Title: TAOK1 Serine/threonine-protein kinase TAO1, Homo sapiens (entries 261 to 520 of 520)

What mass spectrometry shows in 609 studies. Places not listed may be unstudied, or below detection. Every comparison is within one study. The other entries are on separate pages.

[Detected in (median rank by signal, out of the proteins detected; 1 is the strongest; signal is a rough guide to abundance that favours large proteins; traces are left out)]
Merkel cell carcinoma xenograft tumor (Homo sapiens with Mus musculus): rank 4500 of 11000 (1 study)
Ramos cells: rank 3600 of 6800 (1 study)
HUVEC: rank 3500 of 6500 (5 studies, 1300 to 4800)
T-REx-293 cells: rank 3700 of 7100 (2 studies, 3000 to 4300)
Huh7 cells: rank 3800 of 7500 (8 studies, middle half 3400 to 4700)
Ewing sarcoma xenograft tumors (Homo sapiens with Mus musculus): rank 3300 of 5600 (1 study)
pancreatic islets: rank 3700 of 6900 (1 study)
lung microvascular endothelial cells: rank 3000 of 4600 (1 study)
HFF-1 cells (Homo sapiens with Human betaherpesvirus 5): rank 3100 of 5100 (1 study)
THP-1 cells (Homo sapiens with Semliki Forest virus): rank 3100 of 4900 (1 study)
limbal epithelial stem cells: rank 2800 of 4100 (1 study)
SCaBER cells: rank 3300 of 5400 (1 study)
right atrium: rank 3200 of 5200 (2 studies, 3100 to 3400)
AC16 cells (Homo sapiens with Severe acute respiratory syndrome coronavirus 2): rank 3000 of 4400 (1 study)
NCI-H660 cells: rank 4400 of 9500 (1 study)
DU145 cells: rank 3500 of 6200 (2 studies, 3200 to 3900)
gingival fibroblasts (Homo sapiens with Human alphaherpesvirus 1): rank 3200 of 5200 (1 study)
pleura: rank 3400 of 5500 (1 study)
dental pulp stem cells: rank 3000 of 4400 (1 study)
ERα-CALUX cells: rank 3100 of 4700 (1 study)
memory T cells: rank 3400 of 5500 (1 study)
iPSC-derived cardiomyocytes: rank 3600 of 6500 (3 studies, 3300 to 4400)
neural progenitor cells: rank 3900 of 7500 (2 studies, 3700 to 4200)
T-ALL cells: rank 3900 of 7500 (1 study)
U937 cells: rank 3900 of 7300 (1 study)
monocyte-derived macrophages: rank 3500 of 5800 (4 studies, 3000 to 4400)
A431 cells: rank 4100 of 8000 (2 studies, 2800 to 5300)
HEK293 Flp-In cells: rank 4200 of 8400 (1 study)
colorectal cancer organoids: rank 3600 of 6400 (1 study)
pancreatic tumor: rank 4100 of 8200 (2 studies, 3500 to 4800)
THP-1 cells: rank 3600 of 6100 (9 studies, middle half 3000 to 3900)
NALM-6 cells: rank 4100 of 8100 (1 study)
adrenal gland: rank 3600 of 6300 (1 study)
OV231 cells: rank 3900 of 7200 (1 study)
OECM-1 cells: rank 3800 of 6700 (1 study)
trophectoderm-like cells: rank 4300 of 8600 (1 study)
A2780 cells: rank 4000 of 7600 (2 studies, 3600 to 4500)
PEO1 cells: rank 3700 of 6300 (1 study)
lung: rank 4600 of 9800 (2 studies, 4500 to 4800)
SU.86.86 cells: rank 4200 of 7900 (1 study)
gastric cancer cell lines: rank 4100 of 7500 (1 study)
HaCaT cells (Homo sapiens with Human alphaherpesvirus 1): rank 3600 of 5800 (1 study)
medulloblastoma: rank 4100 of 7700 (2 studies, 3900 to 4400)
DKFZ-BT66 cells: rank 3600 of 5700 (1 study)
KM12SM cells: rank 3900 of 6700 (1 study)
skin organoid epidermis: rank 4000 of 7100 (1 study)
MM.1S cells: rank 4100 of 7600 (2 studies, 4000 to 4300)
OE33 cells: rank 3500 of 5500 (1 study)
SK-N-BE(2) cells: rank 3800 of 6600 (2 studies, 2500 to 5200)
Caco-2 cells (Homo sapiens with Severe acute respiratory syndrome coronavirus 2): rank 4100 of 7400 (1 study)
KM12C cells: rank 3900 of 6800 (1 study)
Flp-In 293 cells: rank 4200 of 7700 (1 study)
KM12L4a cells: rank 3600 of 5600 (1 study)
Hs 578T cells: rank 3600 of 5600 (2 studies, 3400 to 3800)
AML blasts: rank 3400 of 5000 (1 study)
pericytes: rank 3900 of 6500 (1 study)
MDA-MB-231-LM2 cells: rank 3600 of 5600 (1 study)
LNCaP AI cells: rank 4000 of 6700 (1 study)
Huh7 cells (Homo sapiens with SARS coronavirus): rank 3900 of 6500 (1 study)
SEM cells: rank 4400 of 8100 (1 study)
AML cells: rank 3700 of 5700 (3 studies, 2300 to 4000)
Jurkat cells: rank 4000 of 6700 (8 studies, middle half 3300 to 4200)
left atrium: rank 3500 of 5300 (1 study)
kidney endothelial cells: rank 4500 of 8500 (1 study)
cardiac endothelial cells: rank 4500 of 8400 (1 study)
blood outgrowth endothelial cells: rank 4500 of 8300 (1 study)
PC-3 cells: rank 4200 of 7200 (4 studies, 3500 to 4800)
Calu-3 cells (Homo sapiens with Severe acute respiratory syndrome coronavirus 2): rank 4200 of 7400 (3 studies, 1400 to 5300)
placenta barrier model: rank 4100 of 7000 (1 study)
BE(2)-C cells: rank 4200 of 7400 (1 study)
MV4-11 cells: rank 4200 of 7400 (3 studies, 2800 to 4500)
aortic smooth muscle cells: rank 3600 of 5300 (1 study)
liver endothelial cells: rank 4500 of 8400 (1 study)
patient-derived tumoroids: rank 4000 of 6600 (1 study)
tumor pericytes: rank 3700 of 5600 (1 study)
iPSC-derived endothelial cells: rank 4100 of 6700 (1 study)
tumor: rank 4000 of 6200 (1 study)
cardiac organoids: rank 4100 of 6600 (1 study)
telencephalic organoids: rank 3900 of 5900 (1 study)
melanoma cells: rank 4400 of 7400 (1 study)
lung endothelial cells: rank 4700 of 8500 (1 study)
endothelial colony forming cells: rank 4600 of 8300 (1 study)
astrocytes (Homo sapiens with Severe acute respiratory syndrome coronavirus 2): rank 3800 of 5600 (1 study)
LNCaP cells: rank 4100 of 6400 (4 studies, 3500 to 4600)
cultured cancer cells: rank 4700 of 8300 (1 study)
pericytes (Homo sapiens with Human immunodeficiency virus 1 with Severe acute respiratory syndrome coronavirus 2): rank 4100 of 6500 (1 study)
pluripotent stem cells: rank 3900 of 5600 (1 study)
astrocytes: rank 3900 of 5600 (1 study)
MFM223 and MDA-MB-231 cells: rank 4300 of 6900 (1 study)
EGI-1 cells: rank 3900 of 5800 (1 study)
exocrine pancreas: rank 4200 of 6700 (1 study)
pericytes (Homo sapiens with Severe acute respiratory syndrome coronavirus 2): rank 4200 of 6500 (1 study)
RCC4 cells: rank 4100 of 6300 (1 study)
astrocytes (Homo sapiens with Human immunodeficiency virus 1 with Severe acute respiratory syndrome coronavirus 2): rank 3900 of 5600 (1 study)
Calu-3 cells: rank 4500 of 7400 (1 study)
H441 cells: rank 4600 of 7700 (2 studies, 4400 to 4900)
leukemic stem/progenitor cells: rank 4700 of 7800 (1 study)
IMR-90 cells: rank 4600 of 7500 (1 study)
KYSE-270 cells: rank 4800 of 8300 (1 study)
SW620 cells: rank 4400 of 6800 (3 studies, 3100 to 4500)
kidney tubulointerstitium: rank 4400 of 6800 (1 study)
skin tumor: rank 4300 of 6500 (1 study)
brain endothelial cells: rank 4900 of 8500 (1 study)
esophagus: rank 4200 of 6000 (1 study)
EBC-1 cells: rank 4500 of 7100 (1 study)
mobilized peripheral blood CD34+ cells: rank 4900 of 8300 (1 study)
colorectal tumor: rank 5400 of 10000 (1 study)
colon cancer cells: rank 4300 of 6100 (1 study)
1BR3-hTERT cells: rank 4800 of 7400 (1 study)
aortic endothelial cells: rank 5300 of 8600 (1 study)
NCI-H1975 cells: rank 5100 of 7900 (1 study)
QBI-293 cells: rank 4800 of 7000 (1 study)
HMy2.C1R cells: rank 5200 of 7700 (1 study)
ovarian tumor: rank 5600 of 8900 (1 study)
BLM cells: rank 5300 of 7700 (1 study)
LPS141 cells: rank 5500 of 8200 (1 study)

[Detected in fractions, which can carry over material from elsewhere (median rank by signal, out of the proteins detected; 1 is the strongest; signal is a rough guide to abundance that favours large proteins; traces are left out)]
MCF10A cells, extracellular vesicles: rank 180 of 1300 (2 studies)
nasal epithelial cells, mucus: rank 450 of 4000 (1 study)
LAPC-4 cells, extracellular vesicles: rank 560 of 5600 (1 study)
bronchial epithelial cells, mucus: rank 520 of 4000 (1 study)
iPSC-derived astrocytes, extracellular vesicles: rank 630 of 3600 (1 study)
MOLM-14 cells, extracellular vesicles: rank 620 of 2800 (1 study)
plasma cells, cell surface: rank 730 of 3500 (1 study)
iPSC-derived astrocytes, extracellular vesicles (Homo sapiens with JC polyomavirus): rank 740 of 3600 (1 study)
fibroblasts, organelles (Homo sapiens with Murine respirovirus): rank 1000 of 6700 (1 study)
fibroblasts, organelles: rank 1000 of 6700 (1 study)
amniotic fluid, extracellular vesicles: rank 770 of 3400 (1 study)
metastatic melanoma tissue, extracellular vesicles: rank 1000 of 6000 (1 study)
HIPEC cells, extracellular vesicles: rank 670 of 2200 (1 study)
Huh7 cells, cytoplasm: rank 1300 of 5700 (1 study)
Jurkat cells, extracellular vesicles: rank 1100 of 4600 (1 study)
HEK293 cells, mitochondria: rank 1200 of 4200 (1 study)
Huh7 cells, nucleus: rank 1200 of 4200 (1 study)
neuroblastoma xenograft, plasma membrane: rank 1300 of 4400 (1 study)
A549 cells, early endosomes (Homo sapiens with Influenza A virus): rank 1800 of 7400 (1 study)
glioblastoma cells, mitochondria-associated membranes: rank 1900 of 7500 (1 study)
engineered vascular tissue, ECM-enriched extract (guanidine): rank 2100 of 7800 (1 study)
fibroblasts, nucleus (Homo sapiens with Murine respirovirus): rank 1900 of 6600 (1 study)
fibroblasts, nucleus: rank 1900 of 6600 (1 study)

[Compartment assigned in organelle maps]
plasma membrane (UniProt gives cytoplasm): HFFF2 cells, HEK293 cells, SGBS preadipocytes, THP-1 cells, iNeurons
cytosol, including cytoskeleton: HCC827 cells, NCI-H322 cells, U251 cells

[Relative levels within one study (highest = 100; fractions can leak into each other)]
thyroid cancer cells 100, biliary tract cancer cell lines 94, pleura cancer cell lines 93, central nervous system cancer cell lines 83, down to haematopoietic and lymphoid cancer cell lines 39
SK-BR-3 cells 100, HCC1937 cells 64, LCC2 cells 64, HCC1954 cells 64, down to HCC70 cells 53
foreskin fibroblasts 100, embryoid bodies 63, embryonic stem cells 55
foreskin fibroblasts 100, embryoid bodies 59, embryonic stem cells 47
SK-MEL-1 cells 100, SH-4 cells 67, SK-MEL-3 cells 47, RPMI-7951 cells 47, down to A375 cells 37
TT cells 100, COR-L24 cells 92, SU.86.86 cells 67, KYSE-270 cells 42
fractions of trophectoderm stem cells: extracellular vesicles 100
HLF cells 100, HLE cells 81, SNU-387 cells 68, PH5CH hepatocytes 67, down to HuH-6 cells 38
MIA PaCa-2 cells 100, SW1990 cells 94, Panc 10.05 cells 82, PANC-1 cells 79, down to HPAC cells 35
HLF cells 100, HLE cells 81, PH5CH-LTm cells 73, PH5CM-LTb1 cells 70, down to Huh-6 cells 38
fractions of HEK293T cells: REEP5-positive ER membrane vesicles 100, microsomes 53, whole 47
fractions of MDA-MB-231 cells: small extracellular vesicles 100, motile vesicles 74, blebbisomes 54, large extracellular vesicles 43

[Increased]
human A549-ACE2 cells; SARS-CoV-2 infection (24 h) vs mock: 1.7-fold (n=4)
extracellular vesicles isolated from human amniotic fluid; term vs second trimester gestation: 2.7-fold (n=6)
10-week cortical organoids differentiated from human induced pluripotent stem cells vs human induced pluripotent stem cells (UCLiOO017-A-1 line); cortical organoids (IDMA medium) vs undifferentiated iPSCs: 3.2-fold (n=3)
10-week cortical organoids differentiated from human induced pluripotent stem cells vs human induced pluripotent stem cells (UCLiOO017-A-1 line); cortical organoids (BrainPhys medium) vs undifferentiated iPSCs: 2.7-fold (n=3)
FACS-sorted erythroid cells from in vitro differentiation of human CD34+ hematopoietic stem and progenitor cells; orthochromatic stage vs polychromatophilic stage: 1.5-fold (n=4)
extracellular vesicles from human HEK-293T cells; TSPAN2 overexpression vs CD63 overexpression: 1.8-fold (n=3)
lysosomes purified from human HEK293T cells; LYSET knockout vs wild type: 1.9-fold (n=3)
human hiPSC-derived Ngn2-induced neurons vs human hiPSCs; Ngn2-induced neurons (18 days) vs hiPSCs: 2.4-fold (n=2)
human iPSC-derived cells carrying doxycycline-inducible NGN2, cultured feeder-free; day 7 of neuronal induction vs undifferentiated iPSCs: 1.7-fold (n=3)
human iPSC-derived cells carrying doxycycline-inducible NGN2, cultured feeder-free; day 14 of neuronal induction vs undifferentiated iPSCs: 1.8-fold (n=3)
human KOLF2.1J iPSCs differentiated into neurons in culture; day 7 of neuronal differentiation vs undifferentiated iPSCs: 2.2-fold (n=5)
human KOLF2.1J iPSCs differentiated into neurons in culture; day 10 of neuronal differentiation vs undifferentiated iPSCs: 2.8-fold (n=5)
human KOLF2.1J iPSCs differentiated into neurons in culture; day 14 of neuronal differentiation vs undifferentiated iPSCs: 3.1-fold (n=5)
human KOLF2.1J iPSCs differentiated into neurons in culture; day 21 of neuronal differentiation vs undifferentiated iPSCs: 2.8-fold (n=5)
human KOLF2.1J iPSCs differentiated into neurons in culture; day 28 of neuronal differentiation vs undifferentiated iPSCs: 3.8-fold (n=5)
human LUHMES cells differentiated towards neurons in culture; day 15 of differentiation vs day 0, wild type: 1.8-fold (n=3)
human MDA-MB-231 triple-negative breast cancer cells; radioresistant vs parental (radiosensitive): 1.6-fold (n=3)
human ReNcell neural stem cells differentiated into neurons; day 8 vs day 0 of neuronal induction, 2D culture: 1.4-fold (n=2)
human ReNcell neural stem cells differentiated into neurons; day 8 vs day 0 of neuronal induction, 3D culture: 1.4-fold (n=2)
human ReNcell neural stem cells differentiated into neurons; day 18 vs day 0 of neuronal induction, 3D culture: 1.4-fold (n=2)
human SH-SY5Y neuroblastoma cells; retinoic acid in 3% FBS for 6 days vs undifferentiated: 1.5-fold (n=3)
full-thickness skin biopsies from leg wounds of healthy older adults; 2 days after wounding vs 1 day after wounding: 1.6-fold (n=14)
full-thickness skin biopsies from leg wounds of healthy older adults; 7 days after wounding vs 1 day after wounding: 1.4-fold (n=14)

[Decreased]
human A375 melanoma cells; CR-1-31-B (10 nM, 36 h) vs DMSO: 2-fold (n=4)
BRAF-inhibitor-resistant human A375R melanoma cells selected with PLX4032; CR-1-31-B (10 nM, 36 h) vs DMSO: 1.5-fold (n=4)
human A549 cells; NS1 G184R vs NS1 G184 virus (S103/I106 background): 1.6-fold (n=6)
large extracellular vesicles isolated from blood plasma of healthy adults; 7 days storage vs immediate processing, citrate tube: 7-fold (n=3)
frontal cortex tissue homogenates from human donors; cerebral amyloid angiopathy vs non-demented controls (Braak 0-3): 1.5-fold (n=5)
human HEK293T cells; cysteine-free medium vs complete medium (24 h): 2.4-fold (n=4)
human HMC3 microglial cells; Torin2 (24 h) vs DMSO: 1.6-fold (n=3)
proliferative early-passage human IMR90 lung fibroblasts; DMAG-17 (3 days) vs untreated: 2.3-fold (n=3)
H9 human embryonic stem cells differentiating into induced neurons by NGN2 induction; day 8 vs day 0 of neuronal differentiation: 1.7-fold (n=2)
human induced pluripotent stem cells 201B7 vs human dermal fibroblasts HDF1388 in culture; iPSC 201B7 vs parental dermal fibroblasts: 1.7-fold (n=3)
small extracellular vesicles from the supernatant of human iPSC-derived astrocytes; JC polyomavirus infection (day 14) vs mock infection: 1.6-fold (n=4)
small extracellular vesicles from the supernatant of human iPSC-derived astrocytes; JC polyomavirus infection (day 21) vs mock infection: 1.7-fold (n=4)
human jejunal enteroids derived from adult stem cells; apical-out suspension culture vs Matrigel culture, both in differentiation medium for 6 days: 2.9-fold (n=4)
human K029A melanoma cells; chronic BRAF-inhibitor resistant vs parental, both DMSO-treated: 1.4-fold (n=3)
human K562 chronic myeloid leukemia cells and their imatinib-resistant derivative ImR; imatinib-resistant ImR vs parental K562, both drug-free: 1.5-fold (n=4)
extracellular vesicles secreted by human MOLM-14 acute myeloid leukemia cells; 100 nM crenolanib vs DMSO control: 1.3-fold (n=3)
human high-grade serous ovarian cancer cells; MEK inhibitor (72 h) vs DMSO: 2-fold (n=3)

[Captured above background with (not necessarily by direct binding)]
streptavidin pull-downs of biotinylated proteins from human cells with doxycycline-inducible TurboID fusions; RAF1 catalytic domain-TurboID vs GFP-TurboID, both in full medium: quantified only in CAT full medium (n=3)
PPAT co-immunoprecipitations from human MTHFD1 K56R cells vs IgG co-immunoprecipitations from human MTHFD1 K56R cells; PPAT antibody vs IgG control: quantified only in PPAT IP, NUDT5 WT (n=3)
streptavidin BioID pull-downs from human LX-2 hepatic stellate cells; BirA-YAP pull-down vs BirA empty: 2.3-fold (n=3)
streptavidin BioID pull-downs from human LX-2 hepatic stellate cells; BirA-TAZ pull-down vs BirA empty: 6.4-fold (n=3)
streptavidin pull-downs of biotinylated proteins from human MCF7 cells; MAF long isoform-BioID2-HA pull-down vs myc-BioID2 alone: 75-fold (n=2)
streptavidin pull-downs of biotinylated proteins from human MCF7 cells; MAF short isoform-BioID2-HA pull-down vs myc-BioID2 alone: 93-fold (n=2)
streptavidin pull-downs of biotinylated proteins from human MCF7 cells; myc-BioID2-MAF long isoform pull-down vs myc-BioID2 alone: 81-fold (n=2)
streptavidin pull-downs of biotinylated proteins from human MCF7 cells; myc-BioID2-MAF short isoform pull-down vs myc-BioID2 alone: 78-fold (n=2)
anti-MFN2 immunoprecipitations from human MShef11 embryonic stem cells vs anti-IgG control immunoprecipitations from human MShef11 embryonic stem cells; MFN2 pull-down vs IgG control pull-down, in wild-type cells: 2.7-fold (n=3)
streptavidin pull-downs of biotinylated proteins from human RPE1 cells stably expressing mCherry-p62; miniTurbo-mCherry-p62 proximity labelling vs mCherry-p62 without miniTurbo: 2.2-fold (n=4)
nucleic acid affinity pull-downs from lysates of human THP-1 cells; poly(I:C) vs poly(C): 16-fold (n=4)

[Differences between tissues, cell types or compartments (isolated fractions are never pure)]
Homo sapiens A549 cells; late vs early endosomes, infected without amphotericin B: 1.8-fold lower (n=3)
Homo sapiens cardiac progenitor cells extracellular vesicles; P1 subpopulation vs unfractionated bulk sEVs: 8.5-fold higher (n=4)
Homo sapiens; fibroblasts vs iPSCs: 1.5-fold higher (n=3)
Homo sapiens; foreskin fibroblasts vs H9 embryonic stem cells: 1.8-fold higher (n=3)
Homo sapiens; foreskin fibroblasts vs HS980 embryonic stem cells: 2.1-fold higher (n=3)
Homo sapiens HEK293F cells; nuclear fraction vs cytoplasmic fraction: 1.6-fold lower (n=4)
Homo sapiens; HepG2 cells vs PH5CH hepatocytes: 1.6-fold lower (n=3)
extracellular vesicles from conditioned medium of human Jurkat cells; 30,000 g pellet vs 10,000 g pellet: 1.8-fold higher (n=3)
extracellular vesicles from conditioned medium of human Jurkat cells; 100,000 g pellet vs 10,000 g pellet: 4.3-fold higher (n=3)
human SW480 colorectal cancer cells; small extracellular vesicles vs cell lysate: quantified only in SW480 sEV (n=3)
human SW620 colorectal cancer cells; small extracellular vesicles vs cell lysate: quantified only in SW620 sEV (n=3)
human SW620 colorectal cancer cells; large extracellular vesicles vs cell lysate: quantified only in SW620 lEV (n=3)
Homo sapiens trophectoderm stem cells; extracellular vesicles vs whole cell lysate: quantified only in EVs (n=6)

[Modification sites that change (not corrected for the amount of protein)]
S417 phosphorylation (Q7L7X3): human RPE-1 retinal pigment epithelial cells; DYRK1A(WT)-SFB overexpression vs parental: 1.5-fold higher (n=4)
S417 phosphorylation (Q7L7X3): human RPE-1 retinal pigment epithelial cells; kinase-dead DYRK1A(K188R)-SFB vs wild-type DYRK1A-SFB overexpression: 1.4-fold lower (n=4)
S421 phosphorylation (Q7L7X3): human 59M ovarian cancer cells; CT45 siRNA vs control siRNA, untreated: 1.7-fold lower (n=4)
S421 phosphorylation (Q7L7X3): human cardiac myocytes (HCM) in culture; 10% serum (10 min) vs untreated: 1.5-fold lower (n=4)
S421 phosphorylation (Q7L7X3): human HEK293 cells; 14H SGK inhibitor vs DMSO, both with IGF1: 2.8-fold lower (n=3)
S421 phosphorylation (Q7L7X3): human hepatocellular carcinoma cells, phosphopeptide-enriched; glucagon vs vehicle: 1.9-fold lower (n=4)
S421 phosphorylation (Q7L7X3): human foreskin fibroblast HFF-1 cells; monkeypox virus infection (24 h) vs mock: 3-fold higher (n=5)
S421 phosphorylation (Q7L7X3): human OE19 oesophageal adenocarcinoma cells; lapatinib (24 h) vs DMSO: 5.1-fold lower (n=3)
S421 phosphorylation (Q7L7X3): human PANC-1 pancreatic carcinoma cells; vvDD-IL2 vaccinia virus infection vs mock: 1.7-fold higher (n=4)
S421 phosphorylation (Q7L7X3): human retinal pigment epithelial cells; USP7 inhibitor (2 h) vs untreated: 1.9-fold lower (n=3)
S421 phosphorylation (Q7L7X3): human retinal pigment epithelial cells; USP7 inhibitor (4 h) vs untreated: 1.8-fold lower (n=2)
S421 phosphorylation (Q7L7X3): human retinal pigment epithelial cells; okadaic acid vs untreated: 2-fold lower (n=3)
S426 phosphorylation (Q7L7X3): human OVCAR5 ovarian cancer cells; cisplatin for 24 h vs untreated, V5 control cells: 1.8-fold lower (n=4)
S445 phosphorylation (Q7L7X3): human BL-2 Burkitt lymphoma cells; 30 min anti-IgM stimulation vs unstimulated, both with DMSO solvent: 1.7-fold higher (n=2)
S445 phosphorylation (Q7L7X3): human coronary artery endothelial cells in culture; VEGFA (5 min) vs untreated: 2-fold higher (n=4)
S445 phosphorylation (Q7L7X3): human OVCAR5 ovarian cancer cells; cisplatin for 24 h vs untreated, V5-CT45 cells: 1.9-fold lower (n=4)
S445 phosphorylation (Q7L7X3): human RPE1 epithelial cells; DYRK1B-SFB overexpression (doxycycline, 36 h) vs DYRK1B control line: 3.9-fold higher (n=2)
S445 phosphorylation (Q7L7X3): human WTC11 induced pluripotent stem cells in pluripotency medium; hypertonic shock for 5 min vs untreated control: 2.5-fold lower (n=4)
S9 phosphorylation (Q7L7X3): human A549 cells; HBSS starvation (1 h) vs fed DMEM: 2.2-fold higher (n=6)
S9 phosphorylation (Q7L7X3): human BL-2 Burkitt lymphoma cells; 30 min anti-IgM stimulation vs unstimulated, both with DMSO solvent: 3.6-fold higher (n=2)
S9 phosphorylation (Q7L7X3): washed blood platelets from healthy adult volunteers; CRP-XL (10 µg/ml, 5 min) vs resting: 2.7-fold higher (n=5)
S9 phosphorylation (Q7L7X3): human primary CD8+ T cells; prostaglandin E2 vs untreated: 4.4-fold higher (n=5)
S9 phosphorylation (Q7L7X3): human MCF7 breast cancer cells; long-term estrogen-deprived (LTED) vs parental, both serum-starved and unstimulated: 3-fold higher (n=3)
S9 phosphorylation (Q7L7X3): human ML-1 cells; 10% serum (10 min) vs untreated: 1.7-fold higher (n=4)
S965 phosphorylation (Q7L7X3): washed blood platelets from healthy adult volunteers; CRP-XL (10 µg/ml, 5 min) vs resting: 1.9-fold lower (n=5)
S965 phosphorylation (Q7L7X3): human DLD-1 cells; 10% serum (10 min) vs untreated: 1.7-fold lower (n=4)
S965 phosphorylation (Q7L7X3): human ML-1 cells; 10% serum (10 min) vs untreated: 29-fold lower (n=4)
S965 phosphorylation (Q7L7X3): human RC-K8 lymphoma cell clones; ZNF217 knockout vs wild type: 1.9-fold higher (n=4)
S965 phosphorylation (Q7L7X3): human retinal pigment epithelial cells; USP7 inhibitor (2 h) vs untreated: 1.6-fold lower (n=3)
S965 phosphorylation (Q7L7X3): human retinal pigment epithelial cells; USP7 inhibitor (4 h) vs untreated: 1.6-fold lower (n=2)
S965 phosphorylation (Q7L7X3): human skin-derived mast cells cultured from skin; SCF (30 min) vs untreated: 2.6-fold lower (n=3)
S965 phosphorylation (Q7L7X3): human skin-derived mast cells cultured from foreskin tissue; SCF (30 min) vs untreated: 2.6-fold lower (n=3)
S974 phosphorylation (Q7L7X3): human PANC-1 pancreatic carcinoma cells; vvDD-IL2 vaccinia virus infection vs mock: 1.4-fold higher (n=4)
S983 phosphorylation (Q7L7X3): human BL-2 Burkitt lymphoma cells; 30 min anti-IgM stimulation vs unstimulated, both with DMSO solvent: 1.9-fold higher (n=2)
S983 phosphorylation (Q7L7X3): human PANC-1 pancreatic carcinoma cells; vvDD-IL2 vaccinia virus infection vs mock: 1.4-fold higher (n=4)
T414 phosphorylation (Q7L7X3): human HaCaT cells; 10% serum (10 min) vs untreated: 8.7-fold higher (n=4)
T440 phosphorylation (Q7L7X3): human PANC-1 pancreatic carcinoma cells; vvDD-IL2 vaccinia virus infection vs mock: 1.5-fold higher (n=4)
T480 phosphorylation (Q7L7X3): human cardiac myocytes (HCM) in culture; 10% serum (10 min) vs untreated: 4.2-fold lower (n=4)
T480 phosphorylation (Q7L7X3): human PANC-1 pancreatic carcinoma cells; vvDD-IL2 vaccinia virus infection vs mock: 1.3-fold lower (n=4)
T576 phosphorylation (Q7L7X3): human PANC-1 pancreatic carcinoma cells; vvDD-IL2 vaccinia virus infection vs mock: 1.4-fold lower (n=4)
T669 phosphorylation (Q7L7X3): human RPE-1 retinal pigment epithelial cells; DYRK1A(WT)-SFB overexpression vs parental: 1.5-fold higher (n=4)
T669 phosphorylation (Q7L7X3): human RPE-1 retinal pigment epithelial cells; kinase-dead DYRK1A(K188R)-SFB vs wild-type DYRK1A-SFB overexpression: 1.5-fold lower (n=4)
T972 phosphorylation (Q7L7X3): human PANC-1 pancreatic carcinoma cells; vvDD-IL2 vaccinia virus infection vs mock: 1.3-fold higher (n=4)